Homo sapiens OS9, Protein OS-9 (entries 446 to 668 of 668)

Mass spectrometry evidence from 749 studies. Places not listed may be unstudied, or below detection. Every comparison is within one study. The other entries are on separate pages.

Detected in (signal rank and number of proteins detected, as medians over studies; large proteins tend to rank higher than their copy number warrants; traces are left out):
- myocardium  no. 4000 of 6000 (1 study)
- brain microvascular endothelial cells  no. 4200 of 6500 (2 studies, 3200 to 5200)
- medulloblastoma tumor  no. 4700 of 8300 (1 study)
- HEL92.1.7 cells  no. 4000 of 5800 (1 study)
- RCC4 cells  no. 4100 of 6300 (1 study)
- KM12SM cells  no. 4300 of 6700 (1 study)
- HUVEC-CS cells  no. 4100 of 5900 (1 study)
- jejunal enterocytes  no. 4200 of 6200 (1 study)
- CD34+ hematopoietic stem/progenitor cells  no. 4500 of 7000 (1 study)
- MDA-MB-468 cells  no. 5000 of 8800 (2 studies, 4600 to 5500)
- NCI-H2030 cells  no. 4300 of 6200 (1 study)
- U1 cells (Homo sapiens with Human immunodeficiency virus 1)  no. 4300 of 6400 (1 study)
- trophectoderm-like cells  no. 5000 of 8600 (1 study)
- U251 cells  no. 4500 of 6600 (2 studies, 3700 to 5200)
- left ventricle  no. 4500 of 6700 (2 studies, 4100 to 5000)
- A2780 cells  no. 4900 of 7600 (2 studies, 4500 to 5300)
- OV81.2 cells  no. 4900 of 7200 (1 study)
- PSN1 cells  no. 5600 of 8900 (1 study)

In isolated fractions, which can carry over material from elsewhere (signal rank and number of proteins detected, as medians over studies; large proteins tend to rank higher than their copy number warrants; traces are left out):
- seminal plasma, extracellular vesicles  no. 58 of 720 (1 study)
- metastatic melanoma tissue, extracellular vesicles  no. 300 of 6000 (1 study)
- retinal pigment epithelium, mitochondria-enriched fraction  no. 280 of 4100 (1 study)
- amniotic mesenchymal stem cells, culture medium  no. 160 of 970 (1 study)
- PC-3 cells, membranes  no. 360 of 4600 (1 study)
- WI-26 fibroblasts, culture medium  no. 300 of 2000 (1 study)
- PANC-1 cells, culture medium  no. 240 of 1200 (1 study)
- myeloma plasma cells, cell surface  no. 310 of 2000 (1 study)
- HEK293T cells, REEP5-positive ER membrane vesicles  no. 430 of 3700 (1 study)
- ASC52telo cells, extracellular vesicles  no. 500 of 3700 (1 study)
- dental pulp stem cells, culture medium  no. 410 of 2300 (1 study)
- amniotic epithelial cells, culture medium  no. 260 of 890 (1 study)
- stem cells from human exfoliated deciduous teeth, culture medium  no. 400 of 2100 (1 study)
- colorectal cancer organoids, culture medium  no. 620 of 3700 (1 study)
- AMO-1 cells, cell surface  no. 630 of 3400 (1 study)
- HepG2 cells, mitochondria  no. 470 of 1700 (1 study)
- HBEC34-KT cells, culture medium  no. 810 of 5000 (1 study)
- bone marrow mesenchymal stromal cells, culture medium  no. 550 of 1900 (1 study)
- fibroblasts, organelles  no. 1100 of 6700 (1 study)
- fibroblasts, organelles (Homo sapiens with Murine respirovirus)  no. 1100 of 6700 (1 study)
- hippocampus, lysis buffer extract  no. 910 of 4300 (1 study)
- hippocampus, RIPA buffer extract  no. 920 of 4200 (1 study)
- BLaER1 cells, chromatin  no. 1000 of 4800 (1 study)
- liver, microsomes  no. 1000 of 3800 (1 study)
- Huh7 cells, cytoplasm  no. 1300 of 5700 (1 study)
- glioblastoma cells, mitochondria-associated membranes  no. 1600 of 7500 (1 study)
- A549 cells, early endosomes (Homo sapiens with Influenza A virus)  no. 1700 of 7400 (1 study)
- fibroblasts, nucleus (Homo sapiens with Murine respirovirus)  no. 1600 of 6600 (1 study)
- fibroblasts, nucleus  no. 1600 of 6600 (1 study)
- A549 cells, late endosomes (Homo sapiens with Influenza A virus)  no. 1900 of 7200 (1 study)

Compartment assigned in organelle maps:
- endoplasmic reticulum  Flp-In 293 cells, U2OS cells, liver, HEK293 cells, SGBS adipocytes, CFBE41o- cells, A549 cells

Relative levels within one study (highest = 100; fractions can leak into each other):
- bone cancer cell lines 100, upper aerodigestive tract cancer cell lines 97, esophagus cancer cell lines 81, breast cancer cell lines 77, down to pleura cancer cell lines 39
- T47D cells 100, MCF7 cells 79, HCC1419 cells 72, HCC38 cells 63, down to BT-20 cells 38
- MDA-MB-453 cells 100, SUM185PE cells 98, HCC1937 cells 64, BT-549 cells 64, down to MDA-MB-468 cells 46
- hepatocytes 100, Kupffer cells 31, hepatic stellate cells 24, liver sinusoidal endothelial cells 11
- foreskin fibroblasts 100, embryoid bodies 57, embryonic stem cells 56
- HL-60 cells 100, THP-1 cells 48, Mono-Mac-6 cells 47, MM6 cells 45, down to SKM-1 cells 8
- SK-MEL-1 cells 100, SK-MEL-3 cells 50, SH-4 cells 45, RPMI-7951 cells 44, down to A375 cells 25
- Kasumi-2 cells 100, TANOUE cells 92, MHH-CALL-3 cells 90, TALL-104 cells 90, down to COG-LL-317 cells 31
- TT cells 100, COR-L24 cells 79, KYSE-270 cells 73, SU.86.86 cells 39
- SK-N-AS cells 100, CAL-33 cells 62, HEK293T cells 50, Jurkat cells 46
- HepG2 cells 100, PLC/PRF/5 cells 78, Hep3B cells 74, Huh7 cells 61, down to HuH-1 cells 25
- LPS141 cells 100, MCF7 cells 42, K562 cells 30, NCI-H1975 cells 27, down to SK-MEL-2 cells 16
- cancer-associated fibroblasts culture medium 100, lung cancer cell lines culture medium 93, colorectal cancer cell lines culture medium 47, pancreatic cancer cell lines culture medium 46
- AsPC-1 cells 100, HPAC cells 99, Panc 10.05 cells 55, PANC-1 cells 54, down to MIA PaCa-2 cells 21
- HepG2 cells 100, PLC/PRF/5 cells 78, Hep3B cells 74, Huh7 cells 61, down to PH5CH-LTm cells 13
- fractions of HEK293T cells: REEP5-positive ER membrane vesicles 100, microsomes 12, whole 5
- fractions of HEK293T cells: SEC61b-positive ER membrane vesicles 100, microsomes 17, whole 10
- fractions of MDA-MB-231 cells: large extracellular vesicles 100, motile vesicles 63, blebbisomes 41, small extracellular vesicles 6

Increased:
- vemurafenib (24 h) vs untreated, in human A375 melanoma cells: 1.6-fold (n=3)
- adrenocortical tumour vs normal adrenal tissue, in adrenal gland tissue from children: 1.5-fold (n=32)
- about 31-33 weeks vs about 20 weeks of gestation, in albumin-depleted amniotic fluid from pregnant women: 3-fold (n=7)
- about 31-33 weeks vs about 26 weeks of gestation, in albumin-depleted amniotic fluid from pregnant women: 1.5-fold (n=7)
- term vs second trimester gestation, in extracellular vesicles isolated from human amniotic fluid: 14-fold (n=6)
- EBV infection (2 days) vs uninfected, in primary B cells isolated from human peripheral blood and cultured: 1.7-fold (n=3)
- EBV infection (4 days) vs uninfected, in primary B cells isolated from human peripheral blood and cultured: 1.3-fold (n=3)
- EBV infection (7 days) vs uninfected, in primary B cells isolated from human peripheral blood and cultured: 1.5-fold (n=3)
- EBV infection (14 days) vs uninfected, in primary B cells isolated from human peripheral blood and cultured: 1.9-fold (n=3)
- EBV infection (28 days) vs uninfected, in primary B cells isolated from human peripheral blood and cultured: 2.7-fold (n=3)
- adipogenic differentiation (14 days) vs undifferentiated, in human bone marrow-derived mesenchymal stromal cells expanded in culture: 2.3-fold (n=5)
- 1% O2 vs 20% O2 for 7 days, in primary human coronary artery endothelial cells cultured for 7 days: 1.6-fold (n=5)
- STM METTL3 inhibitor vs DMSO, in cultured human cells: 1.4-fold (n=4)
- conversion into adipocyte-like cells vs non-converted fibroblasts, in normal human dermal fibroblasts cultured in vitro: 2.3-fold (n=6)
- rosiglitazone vs solvent control, in adipocytes differentiated in culture from stromal vascular fraction cells of human subcutaneous adipose tissue: 1.5-fold (n=7)
- 5 µM FRB44 vs untreated, in patient-derived GNS166 glioma stem cells cultured as adherent neural stem cell cultures: 1.6-fold (n=4)
- 5 µM FRB56 vs untreated, in patient-derived GNS166 glioma stem cells cultured as adherent neural stem cell cultures: 2-fold (n=4)
- auxin-induced UPF1 depletion (24 h) vs DMSO, in human HCT116 cells with auxin-inducible degron-tagged UPF1: 1.8-fold (n=4)
- E326K GCase overexpression vs empty vector, in human Flp-In T-REx HEK293 cells inducibly expressing V5-FLAG-tagged GCase or empty vector: 1.4-fold (n=2)
- MG132 (20 µM, 4 h) vs untreated, in human HEK293 Flp-In T-REx cells expressing PSMA4-miniTurbo: 1.9-fold (n=4)
- chronic heat stress 39 °C for 1 day vs 37 °C, wild type, in human HEK293T cells: 1.7-fold (n=3)
- chronic heat stress 39 °C for 4 days vs 37 °C, wild type, in human HEK293T cells: 1.9-fold (n=3)
- chronic heat stress 39 °C for 4 days vs 37 °C, Hsp90α knockout, in human HEK293T cells: 1.9-fold (n=3)
- MG132 vs DMSO in complete medium, in human HEK293T cells: 3.2-fold (n=4)
- MG132 vs DMSO in cysteine-free medium, in human HEK293T cells: 1.8-fold (n=4)
- 14 days on 2D polystyrene vs day 0, in CD34-positive hematopoietic stem cells from mobilized peripheral blood of healthy donors, expanded in vitro: 1.6-fold (n=4)
- 14 days on 3D PDMS scaffolds vs day 0, in CD34-positive hematopoietic stem cells from mobilized peripheral blood of healthy donors, expanded in vitro: 1.7-fold (n=4)
- HCMV infection (72 h) vs mock, in wild-type cells, in human HFF-1 foreskin fibroblasts: 2.1-fold (n=4)
- HCMV infection (48 h) vs mock, in ZAP knockout cells, in human HFF-1 foreskin fibroblasts: 1.6-fold (n=4)
- HCMV infection (72 h) vs mock, in ZAP knockout cells, in human HFF-1 foreskin fibroblasts: 1.7-fold (n=4)
- MG132 (from 2 h after infection) vs no MG132, in vaccinia virus infection at 12 h, in human HFFF-TERT fibroblasts: 1.8-fold (n=3)
- elesclomol with CuCl2 vs vehicle (DMSO), in human HT-1080 fibrosarcoma cells: 1.4-fold (n=3)
- 50 µM mitragynine (24 h) vs DMSO vehicle, in human HT-29 colorectal adenocarcinoma cells: 1.5-fold (n=5)
- day 2 vs day 0 of neuronal differentiation, in H9 human embryonic stem cells differentiating into induced neurons by NGN2 induction: 1.3-fold (n=2)
- day 8 vs day 0 of neuronal differentiation, in H9 human embryonic stem cells differentiating into induced neurons by NGN2 induction: 1.6-fold (n=2)
- day 10 vs day 0 of neuronal differentiation, in H9 human embryonic stem cells differentiating into induced neurons by NGN2 induction: 1.6-fold (n=2)
- day 12 vs day 0 of neuronal differentiation, in H9 human embryonic stem cells differentiating into induced neurons by NGN2 induction: 1.6-fold (n=2)
- iPSC 201B7 vs parental dermal fibroblasts, in human induced pluripotent stem cells 201B7 vs human dermal fibroblasts HDF1388 in culture: 2.6-fold (n=3)
- day 17 of differentiation vs day 0, in human induced pluripotent stem cells differentiated into keratinocytes in culture: 1.7-fold (n=5)
- day 5 vs day 3 of doxycycline-induced NGN3 differentiation, in human NGN3-inducible iPSC-derived neurons (NGN3m line) differentiated in culture: 2-fold (n=3)
- day 4 of differentiation vs day 0 iPSCs, in human Ff-I01 iPSCs differentiated into hepatocyte-like cells in 2D culture: 2.4-fold (n=2)
- day 7 of differentiation vs day 0 iPSCs, in human Ff-I01 iPSCs differentiated into hepatocyte-like cells in 2D culture: 2-fold (n=3)
- day 9 of differentiation vs day 0 iPSCs, in human Ff-I01 iPSCs differentiated into hepatocyte-like cells in 2D culture: 2-fold (n=3)
- day 11 of differentiation vs day 0 iPSCs, in human Ff-I01 iPSCs differentiated into hepatocyte-like cells in 2D culture: 2.3-fold (n=3); this study has 3 more such comparisons
- activation for 18 h vs unstimulated, in human Jurkat T cells: 1.6-fold (n=3)
- ATP6V1E1 knockdown vs non-targeting control, in lysosomes isolated by Lyso-IP from human K562 CRISPRi cells (total lysosomal extract): 1.3-fold (n=3)
- 50 µM forskolin (24 h) vs ethanol solvent control, in human KGN granulosa tumor cells: 1.8-fold (n=3)
- differentiation day 2 (48 h) vs proliferating myoblasts (day -1), in immortalized human KM155C25 skeletal muscle satellite cells: 1.4-fold (n=3)
- differentiation day 3 (72 h) vs proliferating myoblasts (day -1), in immortalized human KM155C25 skeletal muscle satellite cells: 1.9-fold (n=3)
- differentiation day 4 (96 h) vs proliferating myoblasts (day -1), in immortalized human KM155C25 skeletal muscle satellite cells: 2.1-fold (n=3)
- hepatocellular carcinoma tumor vs adjacent non-tumor tissue, in liver tissue from patients with hepatocellular carcinoma: 1.7-fold (n=124)
- hepatocellular carcinoma vs intrahepatic cholangiocarcinoma on normal liver, in fresh-frozen tumour tissue from patients with liver or bile duct cancers: 2.6-fold (n=6)
- lymphocyte-rich hepatocellular carcinoma vs adjacent normal tissue, in formalin-fixed paraffin-embedded liver tissue from patients with hepatocellular carcinoma: 2-fold (n=13)
- hepatocellular carcinoma tumor vs adjacent non-tumorous liver, in immune cell-depleted cell pellets (tumor, hepatocyte and stromal cells) from liver tissue of patients with hepatocellular carcinoma: 2.4-fold (n=29)
- FGF2 (24 h) vs control, in human MCF-7 breast cancer cells: 1.7-fold (n=3)
- palbociclib (7 days) vs DMSO, in serum-containing medium, in human MDA-MB-231 breast cancer cells: 1.3-fold (n=2)
- MMP15 siRNA vs control siRNA, in conditioned medium of human MIA PaCa-2 cells: 1.7-fold (n=3)
- IGF1 supplementation vs none, day 3 of differentiation, in primary human myotubes differentiated in culture from skeletal muscle myoblasts in serum-free medium: 1.8-fold (n=4)
- IGF1 supplementation vs none, day 10 of differentiation, in primary human myotubes differentiated in culture from skeletal muscle myoblasts in serum-free medium: 2.3-fold (n=4)
- radioresistant OE33R vs parental radiosensitive OE33P, in human OE33 oesophageal adenocarcinoma cells: 1.7-fold (n=4)
- day 59 duct-like organoids vs day 13 pancreatic progenitors, in pancreatic cells differentiated in vitro from human embryonic stem cell line HUES8: 2.2-fold (n=3)
- β-boswellic acid (50 µM, 48 h) vs untreated, in human PC-3 prostate cancer cells: 1.8-fold (n=3)
- IL-1β priming vs unprimed, in conditioned medium of placenta-derived mesenchymal stromal cells from human donors: 1.9-fold (n=3)
- day 8 vs day 0 of neuronal induction, 3D culture, in human ReNcell neural stem cells differentiated into neurons: 1.3-fold (n=2)
- day 18 vs day 0 of neuronal induction, 3D culture, in human ReNcell neural stem cells differentiated into neurons: 1.4-fold (n=2)
- 10 µM TBBPA vs DMSO (4 days), in in vitro differentiated human SGBS adipocytes: 1.7-fold (n=4)
- 10 µM TCBPA vs DMSO (4 days), in in vitro differentiated human SGBS adipocytes: 1.6-fold (n=4)
- retinoic acid in 10% FBS for 6 days vs undifferentiated, in human SH-SY5Y neuroblastoma cells: 1.9-fold (n=3)
- retinoic acid then retinoic acid plus TPA in 10% FBS for 6 days vs undifferentiated, in human SH-SY5Y neuroblastoma cells: 3-fold (n=3)
- retinoic acid then retinoic acid plus TPA in 3% FBS for 6 days vs undifferentiated, in human SH-SY5Y neuroblastoma cells: 1.9-fold (n=3)
- differentiation for 10 days vs undifferentiated, wild type, in human SH-SY5Y neuroblastoma cells: 1.6-fold (n=3)
- FB23-2 (8 µM, 24 h) vs DMSO, in patient-derived SU-DIPGXIII diffuse midline glioma cells: 2-fold (n=3)
- PMA-differentiated M0 macrophages vs undifferentiated THP-1 monocytes, in PMA-differentiated human THP-1 macrophages vs human THP-1 cells: 1.9-fold (n=3)
- TBXT-inhibiting DARPin D4 vs control DARPin E3_5, both with non-targeting sgRNA, in human UM-Chor1 chordoma cells expressing Cas9: 2-fold (n=3)
- TBXT-inhibiting DARPin D4 vs control DARPin E3_5, both with IGFBP3 knockout, in human UM-Chor1 chordoma cells expressing Cas9: 2-fold (n=3)
- 1 nM R1881 for 28 h vs DMSO, in human VCaP prostate cancer cells after 2 days in hormone-deprived medium: 1.6-fold (n=3)

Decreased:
- SARS-CoV-2 infection (24 h) vs uninfected, in human A549-ACE2 cells: 1.6-fold (n=2)
- SARS-CoV-2 infection (24 h) vs mock, in human Calu-3 cells: 1.8-fold (n=3)
- Torin plus CK2 inhibitor vs Torin alone, in cultured human cells (FamC set): 1.4-fold (n=4)
- Torin plus CK2 inhibitor vs Torin alone, in cultured human cells (FamB set): 1.3-fold (n=4)
- neoplastic parenchyma vs histologically healthy acinar parenchyma, in microdissected parenchymal regions of pancreas from pancreatic ductal adenocarcinoma patients: 2-fold (n=9)
- BI03058451 (1 µM, 24 h) vs DMSO, in human HEK293 cells: 1.4-fold (n=3)
- cycloheximide (100 µg/ml, 24 h) vs DMSO, in human HEK293 cells: 1.3-fold (n=3)
- CC-885 (1 µM, 24 h) vs DMSO, in human HEK293 cells: 1.4-fold (n=3)
- low-dose deoxynivalenol vs DMSO vehicle, in differentiated human HepaRG hepatocyte-like cells: 1.6-fold (n=4)
- middle-dose deoxynivalenol vs DMSO vehicle, in differentiated human HepaRG hepatocyte-like cells: 1.8-fold (n=4)
- high-dose deoxynivalenol vs DMSO vehicle, in differentiated human HepaRG hepatocyte-like cells: 1.5-fold (n=4)
- MVA infection (8 h) vs mock-infected, in human HFFF-TERT telomerase-immortalised foreskin fibroblasts: 1.6-fold (n=2)
- MVA infection (12 h) vs mock-infected, in human HFFF-TERT telomerase-immortalised foreskin fibroblasts: 1.7-fold (n=2)
- MVA infection (18 h) vs mock-infected, in human HFFF-TERT telomerase-immortalised foreskin fibroblasts: 1.7-fold (n=2)
- 25 µM mitragynine (24 h) vs DMSO vehicle, in human HT-29 colorectal adenocarcinoma cells: quantified only in vehicle control (n=5)
- day 60 vs day 5 of maturation, cTnC D65A mutant, in human iPSC-derived cardiomyocytes: 2.9-fold (n=3)
- day 10 of neuronal differentiation vs undifferentiated iPSCs, in human KOLF2.1J iPSCs differentiated into neurons in culture: 2.5-fold (n=5)
- day 14 of neuronal differentiation vs undifferentiated iPSCs, in human KOLF2.1J iPSCs differentiated into neurons in culture: 2.2-fold (n=5)
- day 21 of neuronal differentiation vs undifferentiated iPSCs, in human KOLF2.1J iPSCs differentiated into neurons in culture: 1.6-fold (n=5)
- chronic BRAF-inhibitor resistant vs parental, both DMSO-treated, in human K029A melanoma cells: 1.7-fold (n=3)
- day 34 vs day 22 of differentiation, in kidney organoids differentiated from human induced pluripotent stem cells: 1.7-fold (n=3)
- MALAT1 knockdown vs negative control, in human LM3 hepatocellular carcinoma cells: quantified only in control (n=3)
- palbociclib (7 days) vs DMSO, in serum-free culture medium of human MDA-MB-231 breast cancer cells: 1.5-fold (n=3)
- CAF-induced MDSC vs immature dendritic cells, in monocyte-derived myeloid cells from healthy human blood donors: 1.6-fold (n=3)
- acinar cell carcinoma vs normal, in formalin-fixed paraffin-embedded pancreas tissue from people: 1.8-fold (n=9)
- pancreatoblastoma vs normal, in formalin-fixed paraffin-embedded pancreas tissue from people: 3.3-fold (n=9)
- pancreatic ductal adenocarcinoma vs normal, in formalin-fixed paraffin-embedded pancreas tissue from people: 3.2-fold (n=9)
- 500 nM brequinar (7 days) vs DMSO, in human PaTu-8902 pancreatic cancer cells: 1.4-fold (n=3)
- 5 uM brequinar (7 days) vs DMSO, in human PaTu-8902 pancreatic cancer cells: 1.9-fold (n=3)
- STAU1 knockdown vs control, in human RD embryonal rhabdomyosarcoma cells: 3.4-fold (n=3)
- enlarged cells vs contact-inhibited cells, both in palbociclib for 6 days, in human RPE1 cells arrested in G1 with palbociclib: 2-fold (n=3)
- KSFM vs MEM culture medium in RWPE-1 cells, in human RWPE-1 benign prostate epithelial cells: 1.6-fold (n=3)

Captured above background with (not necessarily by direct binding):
- FLAG-SPSB1 pull-down vs empty vector pull-down, in anti-FLAG pull-downs from human 293FT cells: quantified only in SPSB1 bait (n=4)
- HA-ATL3 pull-down vs HA tag alone, mock-infected, in anti-HA pull-downs from human A549 cells constitutively expressing HA-tagged proteins: quantified only in ATL3 mock (n=4)
- HA-calnexin pull-down vs HA tag alone, mock-infected, in anti-HA pull-downs from human A549 cells constitutively expressing HA-tagged proteins: quantified only in CNX mock (n=4)
- calnexin-HA pull-down vs untagged-cell pull-down, mock-infected, in anti-HA pull-downs of ER-enriched post-mitochondrial fractions from human A549 cells: quantified only in CNX-HA mock (n=6)
- RP11-433J24.5 microprotein pull-down vs FLAG control, in anti-FLAG pull-downs from human cells expressing FLAG-tagged constructs: 10-fold (n=3)
- COA7-Flag pull-down vs wild-type control, Triton X-100, in anti-FLAG pull-downs from human cultured cells: 3.4-fold (n=3)
- IL-12alpha co-IP vs empty vector, both UV-irradiated, in co-immunoprecipitates from transfected human cells: 14-fold (n=3)
- wild-type envelope pull-down vs control pull-down, in anti-FLAG pull-downs from human HaCaT keratinocytes expressing FLAG-tagged dengue virus envelope protein: quantified only in HaCaT WT E (n=3)
- E273T envelope pull-down vs control pull-down, in anti-FLAG pull-downs from human HaCaT keratinocytes expressing FLAG-tagged dengue virus envelope protein: quantified only in HaCaT E273T (n=3)
- anti-PDZD8 immunoprecipitation vs no-antibody control, in immunoprecipitates from DSP-crosslinked human HCT116 cells: quantified only in PDZD8 IP (n=3)
- GFP-METTL9 pull-down vs GFP alone, in GFP-Trap pull-downs from human HEK-293 T-REx Flp-In cells: quantified only in GFP-METTL9 (n=3)
- wild-type GCase pull-down vs empty vector control, in anti-FLAG pull-downs from human Flp-In T-REx HEK293 cells inducibly expressing V5-FLAG-tagged GCase or empty vector: 24-fold (n=2)
- E326K GCase pull-down vs empty vector control, in anti-FLAG pull-downs from human Flp-In T-REx HEK293 cells inducibly expressing V5-FLAG-tagged GCase or empty vector: 28-fold (n=2)
- L444P GCase pull-down vs empty vector control, in anti-FLAG pull-downs from human Flp-In T-REx HEK293 cells inducibly expressing V5-FLAG-tagged GCase or empty vector: 20-fold (n=2)
- SLC6A8 wild-type pull-down vs GFP alone, in Strep-Tactin pull-downs from human HEK293 Jump-In cells expressing Strep-HA tagged bait: quantified only in SLC6A8 WT (n=2)
- TurboID-NUDT5 vs TurboID-GFP, in streptavidin pull-downs from human HEK293 Flp-In cells expressing doxycycline-induced TurboID-NUDT5, grown with adenosine and biotin vs streptavidin pull-downs from human HEK293 Flp-In cells expressing doxycycline-induced TurboID-GFP, grown with adenosine and biotin: 2.1-fold (n=3)
- GPER1-APEX2 proximity labelling vs APEX2-NES control, in streptavidin pull-downs of biotinylated proteins from human HEK293T cells transiently expressing APEX2 fusion proteins: quantified only in GPER1-APEX2 (n=3)
- GPER1-APEX2 with estradiol vs APEX2-NES control, in streptavidin pull-downs of biotinylated proteins from human HEK293T cells transiently expressing APEX2 fusion proteins: quantified only in GPER1-APEX2 + E2 (n=3)
- PLD3-FLAG pull-down vs untagged PLD3 control, in anti-FLAG pull-downs from human HEK293T cells co-expressing PLD3 and FICD: quantified only in PLD3-FLAG bait (n=3)
- EMC1-myc (Bpa variants) pull-down vs empty vector control, in anti-myc pull-downs from human HEK293T cells: 8.3-fold (n=4)
- p53 pull-down vs IgG control, in starvation medium, in anti-p53 (DO1) RIME pull-downs from nuclei of human HepG2 cells: 65-fold (n=3)
- HBc-HA pull-down vs empty vector control pull-down, in anti-HA pull-downs from human HepG2-NTCP cells transfected with empty vector or HA-tagged hepatitis B virus core protein: quantified only in HBc-HA (n=3)
- wild-type envelope pull-down vs control pull-down, in anti-FLAG pull-downs from human Huh7 cells expressing FLAG-tagged dengue virus envelope protein: quantified only in Huh7 WT E (n=3)
- E273T envelope pull-down vs control pull-down, in anti-FLAG pull-downs from human Huh7 cells expressing FLAG-tagged dengue virus envelope protein: quantified only in Huh7 E273T (n=3)
- HA-tagged VCP pull-down vs empty-vector control pull-down, mock-infected, in anti-HA pull-downs from human Huh7.5 hepatoma cells: quantified only in VCP mock (n=5)
- Flag-UBL3 pull-down vs Flag-UBL3 C113/114A mutant pull-down, in anti-FLAG pull-downs from human MDA-MB-231 cells: quantified only in Flag-UBL3 (n=3)
- IFNAR1-TurboID vs Lyn11-GFP-TurboID, both with IFN-α2 for 60 min, in streptavidin pull-downs of biotinylated proteins from human MRC-5/hTERT lung fibroblasts expressing TurboID fusions: quantified only in IFNAR1 60 min (n=3)
- HILPDA-TurboID pull-down vs NES-TurboID pull-down, in streptavidin pull-downs from human RCC4 clear cell renal carcinoma cells expressing TurboID fusions: quantified only in HILPDA bait (n=2)
- OB-b3 probe vs parent compound OB-b alone, in streptavidin-type (NeutrAvidin) enrichment of probe-labelled proteins from human SJSA-1 cells: quantified only in probe (n=4)

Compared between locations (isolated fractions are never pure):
- CAF secretome vs colorectal cancer cell secretome, in Homo sapiens culture medium: 1.8-fold higher (n=9)
- nucleus vs cytosol, resting cells, in Homo sapiens CD4+ T cells: 8.6-fold higher (n=3)
- membrane/organelle fraction vs cytosol, resting cells, in Homo sapiens CD4+ T cells: 4.2-fold higher (n=3)
- isolated cerebral vessels vs bulk cortical tissue, in cortical brain tissue of healthy adult humans: 2-fold higher (n=4)
- fibroblasts vs iPSCs, in Homo sapiens: 1.5-fold higher (n=3)
- foreskin fibroblasts vs H9 embryonic stem cells, in Homo sapiens: 1.5-fold higher (n=3)
- foreskin fibroblasts vs HS980 embryonic stem cells, in Homo sapiens: 1.8-fold higher (n=3)
- HCT116 vs HCT15 cells, both with BSA vehicle, in Homo sapiens: 1.6-fold higher (n=6)
- microsomes vs cell lysate, in human HEK293T cells expressing cleavable epitope-tagged REEP5: 2-fold higher (n=3)
- hepatic stellate cells vs hepatocytes, in Homo sapiens: 3.4-fold lower (n=3)
- HepG2 cells vs PH5CH hepatocytes, in Homo sapiens: 3.9-fold higher (n=3)
- HUVECs vs iPSCs, in Homo sapiens: 1.7-fold higher (n=3)
- neurites vs somata, wild-type ZNF804A, in Homo sapiens iPSC-derived cortical neurons: 2.1-fold lower (n=5)
- liver sinusoidal endothelial cells vs hepatocytes, in Homo sapiens: 8.7-fold lower (n=3)
- MoVes vs small EVs, in extracellular vesicles from human MDA-MB-231 breast cancer cells: 9.9-fold higher (n=3)
- nucleus vs cytosol, in human neural stem cells: 1.5-fold higher (n=4)
- ductal organoids vs exocrine tissue, in Homo sapiens: 4.1-fold lower (n=2)

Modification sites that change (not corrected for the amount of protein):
- S300 phosphorylation (Q13438): 18 nM carfilzomib (24 h) vs DMSO, in human MM.1S multiple myeloma cells: 12-fold higher (n=3)
- S300 phosphorylation (Q13438): vvDD-IL2 vaccinia virus infection vs mock, in human PANC-1 pancreatic carcinoma cells: 2.1-fold higher (n=4)